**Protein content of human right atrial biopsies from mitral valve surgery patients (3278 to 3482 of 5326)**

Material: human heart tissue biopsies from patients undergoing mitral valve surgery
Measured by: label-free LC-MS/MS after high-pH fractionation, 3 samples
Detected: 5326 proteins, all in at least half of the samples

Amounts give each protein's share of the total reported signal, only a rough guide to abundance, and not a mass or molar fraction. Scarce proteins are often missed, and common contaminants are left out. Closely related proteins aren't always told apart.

TXNDC9 (Thioredoxin domain-containing protein 9) [O14530]: 7.7 ppm; GTPBP10 (GTP-binding protein 10) [A4D1E9]: 7.7 ppm; RDH11 (Retinol dehydrogenase 11) [Q8TC12]: 7.7 ppm; ENPP4 (Bis(5'-adenosyl)-triphosphatase ENPP4) [Q9Y6X5]: 7.7 ppm; YKT6 (Synaptobrevin homolog YKT6) [O15498]: 7.7 ppm; IRAG1 (Inositol 1,4,5-triphosphate receptor associated 1) [Q9Y6F6]: 7.7 ppm; PSPH (Phosphoserine phosphatase) [P78330]: 7.7 ppm; KLHL31 (Kelch-like protein 31) [Q9H511]: 7.7 ppm; EPS8 (Epidermal growth factor receptor kinase substrate 8) [Q12929]: 7.7 ppm; MYO1B (Unconventional myosin-Ib) [O43795]: 7.7 ppm; KDSR (3-ketodihydrosphingosine reductase) [ENSP00000385083]: 7.7 ppm; CCDC43 (Coiled-coil domain-containing protein 43) [Q96MW1]: 7.7 ppm; PPP1CC (Serine/threonine-protein phosphatase PP1-gamma catalytic subunit) [P36873]: 7.6 ppm; SRXN1 (Sulfiredoxin-1) [Q9BYN0]: 7.6 ppm; PPP1R14A (Protein phosphatase 1 regulatory subunit 14A) [Q96A00]: 7.6 ppm; ZC3H15 (Zinc finger CCCH domain-containing protein 15) [Q8WU90]: 7.6 ppm; MTOR (Serine/threonine-protein kinase mTOR) [P42345]: 7.6 ppm; UBE2G1 (Ubiquitin-conjugating enzyme E2 G1) [P62253]: 7.6 ppm; TOR1AIP2 (Torsin-1A-interacting protein 2) [Q8NFQ8]: 7.6 ppm; WASHC4 [ENSP00000484713]: 7.6 ppm; TACC1 (Transforming acidic coiled-coil-containing protein 1) [O75410]: 7.5 ppm; SRR (Serine racemase) [Q9GZT4]: 7.5 ppm; UBE4B (Ubiquitin conjugation factor E4 B) [O95155]: 7.5 ppm.
DAPK3 (Death-associated protein kinase 3) [O43293]: 7.5 ppm; TRAK1 (Trafficking kinesin-binding protein 1) [Q9UPV9]: 7.5 ppm; PF4/PF4V1 (Platelet factor 4) [P02776]: 7.5 ppm; MTHFS (5-formyltetrahydrofolate cyclo-ligase) [P49914]: 7.5 ppm; HMGN1 (Non-histone chromosomal protein HMG-14) [P05114]: 7.5 ppm; ESAM (Endothelial cell-selective adhesion molecule) [Q96AP7]: 7.5 ppm; ACSL6 (acyl-CoA synthetase long-chain family member 6) [ENSP00000368566]: 7.5 ppm; GLUL (Glutamine synthetase) [P15104]: 7.5 ppm; UNC45A (Protein unc-45 homolog A) [Q9H3U1]: 7.5 ppm; RHOB (Rho-related GTP-binding protein RhoB) [P62745]: 7.5 ppm; ABCD3 (ATP-binding cassette sub-family D member 3) [P28288]: 7.5 ppm; SCN7A (sodium channel, voltage-gated, type VII, alpha subunit) [ENSP00000386796]: 7.5 ppm; GRK2 (Beta-adrenergic receptor kinase 1) [P25098]: 7.5 ppm; MAIP1 (m-AAA protease-interacting protein 1, mitochondrial) [Q8WWC4]: 7.5 ppm; SRSF10 (Serine/arginine-rich splicing factor 10) [O75494]: 7.4 ppm; PDZD2 (PDZ domain-containing protein 2) [O15018]: 7.4 ppm; SELENOO (Protein adenylyltransferase SelO, mitochondrial) [Q9BVL4]: 7.4 ppm; WIPF1 (WAS/WASL-interacting protein family member 1) [O43516]: 7.4 ppm; NUP54 (Nucleoporin p54) [Q7Z3B4]: 7.4 ppm; PNKD (Probable thioesterase PNKD) [Q8N490]: 7.4 ppm; UCKL1 (Uridine-cytidine kinase-like 1) [Q9NWZ5]: 7.4 ppm; SNRPF (Small nuclear ribonucleoprotein F) [P62306]: 7.4 ppm; PKIA (cAMP-dependent protein kinase inhibitor alpha) [P61925]: 7.4 ppm.
VWA1 (von Willebrand factor A domain-containing protein 1) [Q6PCB0]: 7.4 ppm; SNRPE (Small nuclear ribonucleoprotein E) [P62304]: 7.4 ppm; DENND4C (DENN domain-containing protein 4C) [Q5VZ89]: 7.4 ppm; MRPL32 (Large ribosomal subunit protein bL32m) [Q9BYC8]: 7.4 ppm; TBL1XR1 (F-box-like/WD repeat-containing protein TBL1XR1) [Q9BZK7]: 7.4 ppm; RBSN (Rabenosyn-5) [Q9H1K0]: 7.3 ppm; ARHGAP10 (Rho GTPase-activating protein 10) [A1A4S6]: 7.3 ppm; PCM1 (Pericentriolar material 1 protein) [Q15154]: 7.3 ppm; SLIT3 (Slit homolog 3 protein) [O75094]: 7.3 ppm; HMGN2 (Non-histone chromosomal protein HMG-17) [P05204]: 7.3 ppm; CPN2 (Carboxypeptidase N subunit 2) [P22792]: 7.3 ppm; RMDN3 (Regulator of microtubule dynamics protein 3) [Q96TC7]: 7.3 ppm; ADSS2 (Adenylosuccinate synthetase isozyme 2) [P30520]: 7.3 ppm; APIP (Methylthioribulose-1-phosphate dehydratase) [Q96GX9]: 7.3 ppm; CBX1 (Chromobox protein homolog 1) [P83916]: 7.3 ppm; NQO1 (NAD(P)H dehydrogenase [quinone] 1) [P15559]: 7.3 ppm; RBP7 (Retinoid-binding protein 7) [Q96R05]: 7.3 ppm; HSD17B11 (Estradiol 17-beta-dehydrogenase 11) [Q8NBQ5]: 7.3 ppm; SCO2 (Protein SCO2 homolog, mitochondrial) [O43819]: 7.3 ppm; RIC8A (Chaperone Ric-8A) [Q9NPQ8]: 7.3 ppm; SUMO1 (Small ubiquitin-related modifier 1) [P63165]: 7.3 ppm; CADM3 (Cell adhesion molecule 3) [Q8N126]: 7.3 ppm; SEH1L (Nucleoporin SEH1) [Q96EE3]: 7.3 ppm.
PRRC1 (Protein PRRC1) [Q96M27]: 7.3 ppm; FSTL1 (Follistatin-related protein 1) [Q12841]: 7.3 ppm; SDHAF3 (Succinate dehydrogenase assembly factor 3, mitochondrial) [Q9NRP4]: 7.3 ppm; THEM6 (Protein THEM6) [Q8WUY1]: 7.3 ppm; PLCB1 (1-phosphatidylinositol 4,5-bisphosphate phosphodiesterase beta-1) [Q9NQ66]: 7.3 ppm; PHKG1 (Phosphorylase b kinase gamma catalytic chain, skeletal muscle/heart isoform) [Q16816]: 7.3 ppm; MTRF1L (Peptide chain release factor 1-like, mitochondrial) [Q9UGC7]: 7.2 ppm; ARHGAP5 (Rho GTPase-activating protein 5) [Q13017]: 7.2 ppm; EVL (Ena/VASP-like protein) [Q9UI08]: 7.2 ppm; ITPR3 (Inositol 1,4,5-trisphosphate-gated calcium channel ITPR3) [Q14573]: 7.2 ppm; PELO (Protein pelota homolog) [Q9BRX2]: 7.2 ppm; PPP3CA (Protein phosphatase 3 catalytic subunit alpha) [Q08209]: 7.2 ppm; RBBP5 (Retinoblastoma-binding protein 5) [Q15291]: 7.2 ppm; SNRNP40 (U5 small nuclear ribonucleoprotein 40 kDa protein) [Q96DI7]: 7.2 ppm; DKC1 (H/ACA ribonucleoprotein complex subunit DKC1) [O60832]: 7.2 ppm; HMGN3 (high mobility group nucleosomal binding domain 3) [ENSP00000482613]: 7.2 ppm; NMD3 (60S ribosomal export protein NMD3) [Q96D46]: 7.2 ppm; PPP6R2 (Serine/threonine-protein phosphatase 6 regulatory subunit 2) [O75170]: 7.1 ppm; NUB1 (NEDD8 ultimate buster 1) [Q9Y5A7]: 7.1 ppm; LRRC39 (leucine rich repeat containing 39) [ENSP00000480740]: 7.1 ppm; MYO1D (Unconventional myosin-Id) [O94832]: 7.1 ppm; CSRP2 (Cysteine and glycine-rich protein 2) [Q16527]: 7.1 ppm; HIP1 (Huntingtin-interacting protein 1) [O00291]: 7.1 ppm.
HIP1R (Huntingtin-interacting protein 1-related protein) [O75146]: 7.1 ppm; PISD (Phosphatidylserine decarboxylase proenzyme, mitochondrial) [Q9UG56]: 7.1 ppm; VWA5A (von Willebrand factor A domain-containing protein 5A) [O00534]: 7.1 ppm; RBM39 (RNA-binding protein 39) [Q14498]: 7.1 ppm; EML4 (Echinoderm microtubule-associated protein-like 4) [Q9HC35]: 7.1 ppm; BAD (Bcl2-associated agonist of cell death) [Q92934]: 7.1 ppm; DR1 (Protein Dr1) [Q01658]: 7.1 ppm; PLPP7 (Inactive phospholipid phosphatase 7) [Q8NBV4]: 7.1 ppm; SRSF11 (Serine/arginine-rich splicing factor 11) [Q05519]: 7.1 ppm; GGH (Gamma-glutamyl hydrolase) [Q92820]: 7.1 ppm; RAP1GDS1 (Rap1 GTPase-GDP dissociation stimulator 1) [P52306]: 7.1 ppm; TAB1 (TGF-beta-activated kinase 1 and MAP3K7-binding protein 1) [Q15750]: 7.1 ppm; PIP4K2A (Phosphatidylinositol 5-phosphate 4-kinase type-2 alpha) [P48426]: 7 ppm; ALKBH7 (Alpha-ketoglutarate-dependent dioxygenase alkB homolog 7, mitochondrial) [Q9BT30]: 7 ppm; PPP2R3B (Serine/threonine-protein phosphatase 2A regulatory subunit B'' subunit beta) [Q9Y5P8]: 7 ppm; ADAMTSL4 (ADAMTS-like protein 4) [Q6UY14]: 7 ppm; GNS (N-acetylglucosamine-6-sulfatase) [P15586]: 7 ppm; STK39 (STE20/SPS1-related proline-alanine-rich protein kinase) [Q9UEW8]: 7 ppm; SLC25A42 (Mitochondrial coenzyme A transporter SLC25A42) [Q86VD7]: 7 ppm; ANKLE2 (Ankyrin repeat and LEM domain-containing protein 2) [Q86XL3]: 7 ppm; MOCS2 (Molybdopterin synthase catalytic subunit) [O96007]: 7 ppm; RFK (Riboflavin kinase) [Q969G6]: 7 ppm; CORIN (Atrial natriuretic peptide-converting enzyme) [Q9Y5Q5]: 7 ppm.
FBXO2 (F-box only protein 2) [Q9UK22]: 7 ppm; LETMD1 (LETM1 domain-containing protein 1) [Q6P1Q0]: 7 ppm; RAB9B (Ras-related protein Rab-9B) [Q9NP90]: 7 ppm; MAN2B1 (Lysosomal alpha-mannosidase) [O00754]: 7 ppm; GRAMD4 (GRAM domain-containing protein 4) [Q6IC98]: 6.9 ppm; POLR2A (polymerase (RNA) II (DNA directed) polypeptide A, 220kDa) [ENSP00000480158]: 6.9 ppm; GNAQ (Guanine nucleotide-binding protein G(q) subunit alpha) [P50148]: 6.9 ppm; ISY1 (Pre-mRNA-splicing factor ISY1 homolog) [Q9ULR0]: 6.9 ppm; ITGA3 (Integrin alpha-3) [P26006]: 6.9 ppm; MRPL55 (Large ribosomal subunit protein mL55) [Q7Z7F7]: 6.9 ppm; PDIA5 (Protein disulfide-isomerase A5) [Q14554]: 6.9 ppm; TP53BP1 (TP53-binding protein 1) [Q12888]: 6.9 ppm; MACROH2A2 (Core histone macro-H2A.2) [Q9P0M6]: 6.9 ppm; TMEM11 (Transmembrane protein 11, mitochondrial) [P17152]: 6.9 ppm; RBPMS2 (RNA-binding protein with multiple splicing 2) [Q6ZRY4]: 6.9 ppm; ARFGEF2 (Brefeldin A-inhibited guanine nucleotide-exchange protein 2) [Q9Y6D5]: 6.9 ppm; CHCHD1 (Small ribosomal subunit protein mS37) [Q96BP2]: 6.9 ppm; RNMT (mRNA cap guanine-N(7) methyltransferase) [O43148]: 6.9 ppm; GOSR1 (Golgi SNAP receptor complex member 1) [O95249]: 6.9 ppm; SCAMP2 (Secretory carrier-associated membrane protein 2) [O15127]: 6.8 ppm; STAU2 (Double-stranded RNA-binding protein Staufen homolog 2) [Q9NUL3]: 6.8 ppm; MGARP (Protein MGARP) [Q8TDB4]: 6.8 ppm; CERS6 (Ceramide synthase 6) [Q6ZMG9]: 6.8 ppm.
ATP13A1 (Endoplasmic reticulum transmembrane helix translocase) [Q9HD20]: 6.8 ppm; PTP4A2 (protein tyrosine phosphatase type IVA, member 2) [ENSP00000344909]: 6.8 ppm; SMARCE1 (SWI/SNF-related matrix-associated actin-dependent regulator of chromatin subfamily E member 1) [Q969G3]: 6.8 ppm; ABRAXAS2 (BRISC complex subunit Abraxas 2) [Q15018]: 6.8 ppm; PRKACB (cAMP-dependent protein kinase catalytic subunit beta) [P22694]: 6.8 ppm; ARF4 (ADP-ribosylation factor 4) [P18085]: 6.8 ppm; MYOZ1 (Myozenin-1) [Q9NP98]: 6.8 ppm; GIMAP8 (GTPase IMAP family member 8) [Q8ND71]: 6.8 ppm; PHKA2 (Phosphorylase b kinase regulatory subunit alpha, liver isoform) [P46019]: 6.8 ppm; DNAJC13 (DnaJ homolog subfamily C member 13) [O75165]: 6.8 ppm; TM9SF3 (Transmembrane 9 superfamily member 3) [Q9HD45]: 6.7 ppm; TPRG1L (Tumor protein p63-regulated gene 1-like protein) [Q5T0D9]: 6.7 ppm; PNPLA6 (Patatin-like phospholipase domain-containing protein 6) [Q8IY17]: 6.7 ppm; CETN2 (Centrin-2) [P41208]: 6.7 ppm; HSPA13 (Heat shock 70 kDa protein 13) [P48723]: 6.7 ppm; COMMD2 (COMM domain-containing protein 2) [Q86X83]: 6.7 ppm; KIFBP (KIF-binding protein) [Q96EK5]: 6.7 ppm; MOCS3 (Adenylyltransferase and sulfurtransferase MOCS3) [O95396]: 6.7 ppm; NOP56 (Nucleolar protein 56) [O00567]: 6.7 ppm; PLCG1 (1-phosphatidylinositol 4,5-bisphosphate phosphodiesterase gamma-1) [P19174]: 6.7 ppm; PHF5A (PHD finger-like domain-containing protein 5A) [Q7RTV0]: 6.7 ppm; TAOK1 (Serine/threonine-protein kinase TAO1) [Q7L7X3]: 6.7 ppm; RNASE3 (Eosinophil cationic protein) [P12724]: 6.7 ppm.
CPNE8 (Copine-8) [Q86YQ8]: 6.6 ppm; TBC1D2B (TBC1 domain family member 2B) [Q9UPU7]: 6.6 ppm; SNRPB2 (U2 small nuclear ribonucleoprotein B'') [P08579]: 6.6 ppm; C2orf88 (Small membrane A-kinase anchor protein) [Q9BSF0]: 6.6 ppm; ELMOD2 (ELMO domain-containing protein 2) [Q8IZ81]: 6.6 ppm; SMYD5 (Protein-lysine N-trimethyltransferase SMYD5) [Q6GMV2]: 6.6 ppm; DAB2 (Disabled homolog 2) [P98082]: 6.6 ppm; TRIM63 (E3 ubiquitin-protein ligase TRIM63) [Q969Q1]: 6.6 ppm; QTRT1 (Queuine tRNA-ribosyltransferase catalytic subunit 1) [Q9BXR0]: 6.6 ppm; IGFBP2 (Insulin-like growth factor-binding protein 2) [P18065]: 6.6 ppm; TPD52L1 (Tumor protein D53) [Q16890]: 6.6 ppm; UBR3 (ubiquitin protein ligase E3 component n-recognin 3 (putative)) [ENSP00000396068]: 6.6 ppm; NUP98 (Nuclear pore complex protein Nup98-Nup96) [P52948]: 6.6 ppm; VCPIP1 (Deubiquitinating protein VCPIP1) [Q96JH7]: 6.6 ppm; FNBP1L (Formin-binding protein 1-like) [Q5T0N5]: 6.6 ppm; BABAM1 (BRISC and BRCA1-A complex member 1) [Q9NWV8]: 6.6 ppm; SDF2L1 (Stromal cell-derived factor 2-like protein 1) [Q9HCN8]: 6.6 ppm; STEAP4 (Metalloreductase STEAP4) [Q687X5]: 6.6 ppm; FUNDC1 (FUN14 domain-containing protein 1) [Q8IVP5]: 6.6 ppm; CCN2 (CCN family member 2) [P29279]: 6.6 ppm; SSC5D (Soluble scavenger receptor cysteine-rich domain-containing protein SSC5D) [A1L4H1]: 6.6 ppm; OVCA2 (Esterase OVCA2) [Q8WZ82]: 6.5 ppm; ELANE (Neutrophil elastase) [P08246]: 6.5 ppm.
FCSK (L-fucose kinase) [Q8N0W3]: 6.5 ppm; MBP (Myelin basic protein) [P02686]: 6.5 ppm; HTD2 (Hydroxyacyl-thioester dehydratase type 2, mitochondrial) [P86397]: 6.5 ppm; TRMT61B (tRNA (adenine(58)-N(1))-methyltransferase, mitochondrial) [Q9BVS5]: 6.5 ppm; CDC42EP4 (Cdc42 effector protein 4) [Q9H3Q1]: 6.5 ppm; C6orf89 (Bombesin receptor-activated protein C6orf89) [Q6UWU4]: 6.5 ppm; ATP6V0D1 (V-type proton ATPase subunit d 1) [P61421]: 6.5 ppm; PTPRS (protein tyrosine phosphatase, receptor type, S) [ENSP00000349932]: 6.5 ppm; IFIT3 (Interferon-induced protein with tetratricopeptide repeats 3) [O14879]: 6.5 ppm; PLEKHA6 (Pleckstrin homology domain-containing family A member 6) [Q9Y2H5]: 6.5 ppm; ZC3H14 (Zinc finger CCCH domain-containing protein 14) [Q6PJT7]: 6.5 ppm; RPTOR (Regulatory-associated protein of mTOR) [Q8N122]: 6.5 ppm; ITGAM (Integrin alpha-M) [P11215]: 6.4 ppm; TBC1D17 (TBC1 domain family member 17) [Q9HA65]: 6.4 ppm; SFRP1 (Secreted frizzled-related protein 1) [Q8N474]: 6.4 ppm; TCOF1 (Treacle protein) [Q13428]: 6.4 ppm; RCHY1 (RING finger and CHY zinc finger domain-containing protein 1) [Q96PM5]: 6.4 ppm; NGLY1 (Peptide-N(4)-(N-acetyl-beta-glucosaminyl)asparagine amidase) [Q96IV0]: 6.4 ppm; PLD3 (5'-3' exonuclease PLD3) [Q8IV08]: 6.4 ppm; RNF214 (RING finger protein 214) [Q8ND24]: 6.4 ppm; FLT1 (Vascular endothelial growth factor receptor 1) [P17948]: 6.4 ppm.